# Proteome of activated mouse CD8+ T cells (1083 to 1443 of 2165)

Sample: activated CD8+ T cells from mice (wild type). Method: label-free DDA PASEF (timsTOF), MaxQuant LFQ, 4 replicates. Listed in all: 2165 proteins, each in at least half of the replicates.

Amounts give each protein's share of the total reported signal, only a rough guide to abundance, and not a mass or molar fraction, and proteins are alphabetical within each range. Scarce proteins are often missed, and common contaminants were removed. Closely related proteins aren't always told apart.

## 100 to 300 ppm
Aacs (Acetoacetyl-CoA synthetase)
Abcf1 (ATP-binding cassette sub-family F member 1)
Acaca (Acetyl-CoA carboxylase 1)
Acads (Short-chain specific acyl-CoA dehydrogenase, mitochondrial)
Acp1 (Low molecular weight phosphotyrosine protein phosphatase)
Adrm1 (Proteasomal ubiquitin receptor ADRM1)
Agfg1 (Arf-GAP domain and FG repeat-containing protein 1)
Ahcyl1/Ahcyl2 (S-adenosylhomocysteine hydrolase-like protein 1)
Aifm1 (Apoptosis-inducing factor 1, mitochondrial)
Aip (AH receptor-interacting protein)
Anxa7 (Annexin A7)
Ap1b1 (AP-1 complex subunit beta-1)
Apbb1ip (Amyloid beta A4 precursor protein-binding family B member 1-interacting protein)
Apeh (Acylamino-acid-releasing enzyme)
Arf6 (ADP-ribosylation factor 6)
Arhgap1 (Rho GTPase-activating protein 1)
Arhgef2 (Rho guanine nucleotide exchange factor 2)
Arl8b/Arl8a (ADP-ribosylation factor-like protein 8B)
Arpc5l (Actin-related protein 2/3 complex subunit 5-like protein)
Asl (Argininosuccinate lyase)
Atp5me (ATP synthase F(0) complex subunit e, mitochondrial)
Atp6v0d1 (V-type proton ATPase subunit d 1)
Atp6v1b2 (V-type proton ATPase subunit B, brain isoform)
Atp6v1g1 (V-type proton ATPase subunit G 1)
B4galnt1 (Beta-1,4 N-acetylgalactosaminyltransferase 1)
Bag6 (Large proline-rich protein BAG6)
Bcat1 (Branched-chain-amino-acid aminotransferase, cytosolic)
Bcat2 (Branched-chain-amino-acid aminotransferase, mitochondrial)
Birc6 (Dual E2 ubiquitin-conjugating enzyme/E3 ubiquitin-protein ligase BIRC6)
Bop1 (Ribosome biogenesis protein BOP1)
Cab39 (Calcium-binding protein 39)
Calu (Calumenin)
Capn1 (Calpain-1 catalytic subunit)
Ccar2 (Cell cycle and apoptosis regulator protein 2)
Ccdc47 (PAT complex subunit CCDC47)
Ccr7 (C-C chemokine receptor type 7)
Cd247 (T-cell surface glycoprotein CD3 zeta chain)
Cd3d (T-cell surface glycoprotein CD3 delta chain)
Cd3e (T-cell surface glycoprotein CD3 epsilon chain)
Cd48 (CD48 antigen)
Cd6 (T-cell differentiation antigen CD6)
Cdc5l (Cell division cycle 5-like protein)
Cisd2 (CDGSH iron-sulfur domain-containing protein 2)
Clint1 (Clathrin interactor 1)
Cluh (Clustered mitochondria protein homolog)
Cnn3 (Calponin-3)
Cops5 (COP9 signalosome complex subunit 5)
Cops6 (COP9 signalosome complex subunit 6)
Cops7a (COP9 signalosome complex subunit 7a)
Coro1b (Coronin-1B)
Coro1c (Coronin-1C)
Cox7a2 (Cytochrome c oxidase subunit 7A2, mitochondrial)
Cpsf1 (Cleavage and polyadenylation specificity factor subunit 1)
Cpsf3 (Cleavage and polyadenylation specificity factor subunit 3)
Crocc (Rootletin)
Csnk2a2 (Casein kinase II subunit alpha')
Cth (Cystathionine gamma-lyase)
Ctnnbl1 (Beta-catenin-like protein 1)
Cul3 (Cullin-3)
Cyb5r3 (NADH-cytochrome b5 reductase 3)
Ddx42 (ATP-dependent RNA helicase DDX42)
Ddx47 (Probable ATP-dependent RNA helicase DDX47)
Derl1 (Derlin-1)
Dnajb1 (DnaJ homolog subfamily B member 1)
Dnajb11 (DnaJ homolog subfamily B member 11)
Dnajb6 (DnaJ homolog subfamily B member 6)
Dnajc2 (DnaJ homolog subfamily C member 2)
Dnajc8 (DnaJ homolog subfamily C member 8)
Dnpep (Aspartyl aminopeptidase)
Dock2 (Dedicator of cytokinesis protein 2)
Drg2 (Developmentally-regulated GTP-binding protein 2)
Dtd1 (D-aminoacyl-tRNA deacylase 1)
Ebna1bp2 (Probable rRNA-processing protein EBP2)
Eed (Polycomb protein EED)
Ehd1 (EH domain-containing protein 1)
Eif2b2 (Translation initiation factor eIF2B subunit beta)
Eif2b5 (Translation initiation factor eIF2B subunit epsilon)
Eif4e2 (Eukaryotic translation initiation factor 4E type 2)
Eif4g2 (Eukaryotic translation initiation factor 4 gamma 2)
Emb (Embigin)
Emg1 (Ribosomal RNA small subunit methyltransferase NEP1)
Eno3 (Beta-enolase)
Exosc10 (Exosome complex component 10)
Exosc3 (Exosome complex component RRP40)
Exosc6 (Exosome complex component MTR3)
Exosc9 (Exosome complex component RRP45)
Fbxo41 (F-box only protein 41)
Fmr1 (Fragile X messenger ribonucleoprotein 1)
Fnbp1 (Formin-binding protein 1)
Frg1 (Protein FRG1)
G3bp2 (Ras GTPase-activating protein-binding protein 2)
Gapvd1 (GTPase-activating protein and VPS9 domain-containing protein 1)
Gatad2a (Transcriptional repressor p66 alpha)
Get4 (Golgi to ER traffic protein 4 homolog)
Gfm1 (Elongation factor G, mitochondrial)
Gfpt1 (Glutamine--fructose-6-phosphate aminotransferase [isomerizing] 1)
Gid8 (Glucose-induced degradation protein 8 homolog)
Gmppb (Mannose-1-phosphate guanylyltransferase catalytic subunit beta)
Gnas (Guanine nucleotide-binding protein G(s) subunit alpha isoforms XLas)
Gnl3 (Guanine nucleotide-binding protein-like 3)
Gorasp2 (Golgi reassembly-stacking protein 2)
Gpd2 (Glycerol-3-phosphate dehydrogenase, mitochondrial)
Gps1 (COP9 signalosome complex subunit 1)
Gpx4 (Phospholipid hydroperoxide glutathione peroxidase GPX4)
Grhpr (Glyoxylate reductase/hydroxypyruvate reductase)
Grpel1 (GrpE protein homolog 1, mitochondrial)
Grwd1 (Glutamate-rich WD repeat-containing protein 1)
Gsn (Gelsolin)
Gstt2 (Glutathione S-transferase theta-2)
Gtf2i (General transcription factor II-I)
Gtpbp4 (GTP-binding protein 4)
H2bu2/H2bc26/H2bc21 (H2B.U histone 2)
Hdac2 (Histone deacetylase 2)
Hmgn5 (High mobility group nucleosome-binding domain-containing protein 5)
Hmox2 (Heme oxygenase 2)
Hnrnph2 (Heterogeneous nuclear ribonucleoprotein H2)
Hpcal1 (Hippocalcin-like protein 1)
Hpf1 (Histone PARylation factor 1)
Hsd17b10 (3-hydroxyacyl-CoA dehydrogenase type-2)
Icam1 (Intercellular adhesion molecule 1)
Il16 (Pro-interleukin-16)
Ilf3 (Interleukin enhancer-binding factor 3)
Impa2 (Inositol monophosphatase 2)
Impdh1 (Inosine-5'-monophosphate dehydrogenase 1)
Irgm1 (Immunity-related GTPase family M protein 1)
Isg15 (Ubiquitin-like protein ISG15)
Kpna4 (Importin subunit alpha-3)
Ktn1 (Kinectin)
Lag3 (Lymphocyte activation gene 3 protein)
Lasp1 (LIM and SH3 domain protein 1)
Letm1 (Mitochondrial proton/calcium exchanger protein)
Lpxn (Leupaxin)
Lrrc47 (Leucine-rich repeat-containing protein 47)
Lrrfip1 (Leucine-rich repeat flightless-interacting protein 1)
Lsm14a (Protein LSM14 homolog A)
Lsm6 (U6 snRNA-associated Sm-like protein LSm6)
Map2k1 (Dual specificity mitogen-activated protein kinase kinase 1)
Memo1 (Protein MEMO1)
Metap1 (Methionine aminopeptidase 1)
Mix23 (Protein MIX23)
Mlec (Malectin)
Mob1a/Mob1b (MOB kinase activator 1A)
Morf4l2 (Mortality factor 4-like protein 2)
Mphosph10 (U3 small nucleolar ribonucleoprotein protein MPP10)
Mta1 (Metastasis-associated protein MTA1)
Mtch2 (Mitochondrial carrier homolog 2)
Mtdh (Protein LYRIC)
Naa25 (N-alpha-acetyltransferase 25, NatB auxiliary subunit)
Nat10 (RNA cytidine acetyltransferase)
Ncf1 (Neutrophil cytosol factor 1)
Ndufa10 (NADH dehydrogenase [ubiquinone] 1 alpha subcomplex subunit 10, mitochondrial)
Ndufa13 (NADH dehydrogenase [ubiquinone] 1 alpha subcomplex subunit 13)
Ndufv1 (NADH dehydrogenase [ubiquinone] flavoprotein 1, mitochondrial)
Nfs1 (Cysteine desulfurase)
Niban1 (Protein Niban 1)
Nip7 (60S ribosome subunit biogenesis protein NIP7 homolog)
Nit2 (Omega-amidase NIT2)
Nmi (N-myc-interactor)
Nop16 (Nucleolar protein 16)
Npc2 (NPC intracellular cholesterol transporter 2)
Npepps (Puromycin-sensitive aminopeptidase)
Nt5c3b (7-methylguanosine phosphate-specific 5'-nucleotidase)
Nup107 (Nuclear pore complex protein Nup107)
Nup160 (Nuclear pore complex protein Nup160)
Nup210 (Nuclear pore membrane glycoprotein 210)
Nup58 (Nucleoporin p58/p45)
Nutf2 (Nuclear transport factor 2)
Nxf1 (Nuclear RNA export factor 1)
Ogdh (2-oxoglutarate dehydrogenase complex component E1)
Ogt (UDP-N-acetylglucosamine--peptide N-acetylglucosaminyltransferase 110 kDa subunit)
Oxsr1 (Serine/threonine-protein kinase OSR1)
Pdcd6 (Programmed cell death protein 6)
Pdk3 ([Pyruvate dehydrogenase (acetyl-transferring)] kinase isozyme 3, mitochondrial)
Pdlim1 (PDZ and LIM domain protein 1)
Pelp1 (Proline-, glutamic acid- and leucine-rich protein 1)
Pes1 (Pescadillo homolog)
Pfdn5 (Prefoldin subunit 5)
Pgrmc1 (Membrane-associated progesterone receptor component 1)
Pin4 (Peptidyl-prolyl cis-trans isomerase NIMA-interacting 4)
Pitpna (Phosphatidylinositol transfer protein alpha isoform)
Pld3 (5'-3' exonuclease PLD3)
Plrg1 (Pleiotropic regulator 1)
Pmpca (Mitochondrial-processing peptidase subunit alpha)
Pnkp (Bifunctional polynucleotide phosphatase/kinase)
Pnn (Pinin)
Pold1 (DNA polymerase delta catalytic subunit)
Pold2 (DNA polymerase delta subunit 2)
Polr1c (DNA-directed RNA polymerases I and III subunit RPAC1)
Postn (Periostin)
Ppp6c (Serine/threonine-protein phosphatase 6 catalytic subunit)
Ppp6r3 (Serine/threonine-protein phosphatase 6 regulatory subunit 3)
Prmt5 (Protein arginine N-methyltransferase 5)
Prpf38a (Pre-mRNA-splicing factor 38A)
Prpsap2 (Phosphoribosyl pyrophosphate synthase-associated protein 2)
Psip1 (PC4 and SFRS1-interacting protein)
Ptbp3 (Polypyrimidine tract-binding protein 3)
Ptpn2 (Tyrosine-protein phosphatase non-receptor type 2)
Pum1/Pum2 (Pumilio homolog 1)
Pygb (Glycogen phosphorylase, brain form)
Rab35 (Ras-related protein Rab-35)
Ranbp3 (Ran-binding protein 3)
Rap1a (Ras-related protein Rap-1A)
Raver1 (Ribonucleoprotein PTB-binding 1)
Rdh11 (Retinol dehydrogenase 11)
Rel (Proto-oncogene c-Rel)
Rheb (GTP-binding protein Rheb)
Rnaseh2a (Ribonuclease H2 subunit A)
Rpa3 (Replication protein A 14 kDa subunit)
Rpia (Ribose-5-phosphate isomerase)
Rprd1b (Regulation of nuclear pre-mRNA domain-containing protein 1B)
Rrp1 (Ribosomal RNA processing protein 1 homolog A)
Rrs1 (Ribosome biogenesis regulatory protein homolog)
RTRAF (RNA transcription, translation and transport factor protein)
Rwdd1 (RWD domain-containing protein 1)
S100a10 (Protein S100-A10)
Sart1 (U4/U6.U5 tri-snRNP-associated protein 1)
Sart3 (Spliceosome associated factor 3, U4/U6 recycling protein)
Scfd1 (Sec1 family domain-containing protein 1)
Sdf2l1 (Stromal cell-derived factor 2-like protein 1)
Sec11a (Signal peptidase complex catalytic subunit SEC11A)
Sec23b (Protein transport protein Sec23B)
Sec31a (Protein transport protein Sec31A)
Sgta (Small glutamine-rich tetratricopeptide repeat-containing protein alpha)
Sh3bp1 (SH3 domain-binding protein 1)
Skic8 (Superkiller complex protein 8)
Slamf7 (SLAM family member 7)
Smc1a (Structural maintenance of chromosomes protein 1A)
Smc3 (Structural maintenance of chromosomes protein 3)
Smndc1 (Survival of motor neuron-related-splicing factor 30)
Snf8 (Vacuolar-sorting protein SNF8)
Son (Protein SON)
Sp100 (Nuclear autoantigen Sp-100)
Spn (Leukosialin)
Spr (Sepiapterin reductase)
Sptbn1 (Spectrin beta chain, non-erythrocytic 1)
Srp14 (Signal recognition particle 14 kDa protein)
Srp54 (Signal recognition particle subunit SRP54)
Srprb (Signal recognition particle receptor subunit beta)
Srsf9 (Serine/arginine-rich splicing factor 9)
Ssu72 (RNA polymerase II subunit A C-terminal domain phosphatase SSU72)
Stk10 (Serine/threonine-protein kinase 10)
Stk39 (STE20/SPS1-related proline-alanine-rich protein kinase)
Suclg1 (Succinate--CoA ligase [ADP/GDP-forming] subunit alpha, mitochondrial)
Sympk (Symplekin)
Syngr2 (Synaptogyrin-2)
Tbl3 (Transducin beta-like protein 3)
Tecr (Very-long-chain enoyl-CoA reductase)
Timm44 (Mitochondrial import inner membrane translocase subunit TIM44)
Timm8a1/Timm8a2 (Mitochondrial import inner membrane translocase subunit Tim8 A)
Tmem33 (Transmembrane protein 33)
Tmx1 (Thioredoxin-related transmembrane protein 1)
Tnfaip8 (Tumor necrosis factor alpha-induced protein 8)
Tomm70 (Mitochondrial import receptor subunit TOM70)
Tpd52 (Tumor protein D52)
Tsr1 (Pre-rRNA-processing protein TSR1 homolog)
Txnrd1 (Thioredoxin reductase 1, cytoplasmic)
Ube2m (NEDD8-conjugating enzyme Ubc12)
Ubfd1 (Ubiquitin domain-containing protein UBFD1)
Uggt1 (UDP-glucose:glycoprotein glucosyltransferase 1)
Uso1 (General vesicular transport factor p115)
Vamp3/Vamp2 (Vesicle-associated membrane protein 3)
Vat1 (Synaptic vesicle membrane protein VAT-1 homolog)
Vrk1 (Serine/threonine-protein kinase VRK1)
Vta1 (Vacuolar protein sorting-associated protein VTA1 homolog)
Was (Actin nucleation-promoting factor WAS)
Wdr3 (WD repeat-containing protein 3)
Wdr74 (WD repeat-containing protein 74)
Wdr75 (WD repeat-containing protein 75)
Wdr77 (Methylosome protein WDR77)
Xpo5 (Exportin-5)
Xpot (Exportin-T)
Xrcc5 (X-ray repair cross-complementing protein 5)
Ythdf2 (YTH domain-containing family protein 2)
Zap70 (Tyrosine-protein kinase ZAP-70)
Zbtb8os (Protein archease)
Zc3h15 (Zinc finger CCCH domain-containing protein 15)
Zc3hav1 (Zinc finger CCCH-type antiviral protein 1)

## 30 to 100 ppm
Acot9 (Acyl-coenzyme A thioesterase 9, mitochondrial)
Adk (Adenosine kinase)
Ankrd17 (Ankyrin repeat domain-containing protein 17)
Atad1 (Outer mitochondrial transmembrane helix translocase)
Capns1 (Calpain small subunit 1)
Cd2bp2 (CD2 antigen cytoplasmic tail-binding protein 2)
Cd69 (Early activation antigen CD69)
Cdca8 (Borealin)
Celf1 (CUGBP Elav-like family member 1)
Cherp (Calcium homeostasis endoplasmic reticulum protein)
Chtop (Chromatin target of PRMT1 protein)
Ckb (Creatine kinase B-type)
Cops2 (COP9 signalosome complex subunit 2)
Dnm2 (Dynamin-2)
Ecpas (Proteasome adapter and scaffold protein ECM29)
Edc4 (Enhancer of mRNA-decapping protein 4)
Efhd2 (EF-hand domain-containing protein D2)
Exosc5 (Exosome complex component RRP46)
Exosc8 (Exosome complex component RRP43)
Fkbp5 (Peptidyl-prolyl cis-trans isomerase FKBP5)
Fkbp8 (Peptidyl-prolyl cis-trans isomerase FKBP8)
Gfus (GDP-L-fucose synthase)
Hsd17b4 (Peroxisomal multifunctional enzyme type 2)
Hypk (Huntingtin-interacting protein K)
Il2rg (Cytokine receptor common subunit gamma)
Klhdc4 (Kelch domain-containing protein 4)
Lactb2 (Endoribonuclease LACTB2)
Llph (Protein LLP homolog)
Lnpep (Leucyl-cystinyl aminopeptidase)
Lss (Lanosterol synthase)
Luc7l (Putative RNA-binding protein Luc7-like 1)
Ly6c2/Ly6c1 (Lymphocyte antigen 6C2)
Mrps22 (Small ribosomal subunit protein mS22)
Mydgf (Myeloid-derived growth factor)
Ndufa8 (NADH dehydrogenase [ubiquinone] 1 alpha subcomplex subunit 8)
Ndufab1 (Acyl carrier protein, mitochondrial)
Ndufs2 (NADH dehydrogenase [ubiquinone] iron-sulfur protein 2, mitochondrial)
Nras/Hras/Kras (GTPase NRas)
Nub1 (NEDD8 ultimate buster 1)
Nucb1 (Nucleobindin-1)
Nup155 (Nuclear pore complex protein Nup155)
Nup214 (Nuclear pore complex protein Nup214)
Nup35 (Nucleoporin NUP35)
Nup37 (Nucleoporin Nup37)
Nup43 (Nucleoporin Nup43)
Nup54 (Nuclear pore complex protein Nup54)
Nup88 (Nuclear pore complex protein Nup88)
Ociad1 (OCIA domain-containing protein 1)
Pdcd5 (Programmed cell death protein 5)
Pds5a (Sister chromatid cohesion protein PDS5 homolog A)
Plek (Pleckstrin)
Pola2 (DNA polymerase alpha subunit B)
Pold3 (DNA polymerase delta subunit 3)
Polr2h (DNA-directed RNA polymerases I, II, and III subunit RPABC3)
Ppie (Peptidyl-prolyl cis-trans isomerase E)
Ppp1cc (Serine/threonine-protein phosphatase PP1-gamma catalytic subunit)
Ppp4r2 (Serine/threonine-protein phosphatase 4 regulatory subunit 2)
Prkar1a (cAMP-dependent protein kinase type I-alpha regulatory subunit)
Psmb5 (Proteasome subunit beta type-5)
Psmg1 (Proteasome assembly chaperone 1)
Rab21 (Ras-related protein Rab-21)
Rad21 (Double-strand-break repair protein rad21 homolog)
Rbm25 (RNA-binding protein 25)
Reep5 (Receptor expression-enhancing protein 5)
Rer1 (Protein RER1)
Riox2 (Ribosomal oxygenase 2)
Rrp12 (RRP12-like protein)
Rrp9 (U3 small nucleolar RNA-interacting protein 2)
Rtn4 (Reticulon-4)
Sec23ip (SEC23-interacting protein)
Srp68 (Signal recognition particle subunit SRP68)
Supt6h (Transcription elongation factor SPT6)
Tma7 (Translation machinery-associated protein 7)
Ttll12 (Tubulin--tyrosine ligase-like protein 12)
Tubb6 (Tubulin beta-6 chain)
Tyms (Thymidylate synthase)
Uba3 (NEDD8-activating enzyme E1 catalytic subunit)
Ubxn7 (UBX domain-containing protein 7)
Uqcrfs1 (Cytochrome b-c1 complex subunit Rieske, mitochondrial)
Utp3 (Something about silencing protein 10)
Wdhd1 (WD repeat and HMG-box DNA-binding protein 1)
Xpnpep1 (Xaa-Pro aminopeptidase 1)
Xrn2 (5'-3' exoribonuclease 2)
Zpr1 (Zinc finger protein ZPR1)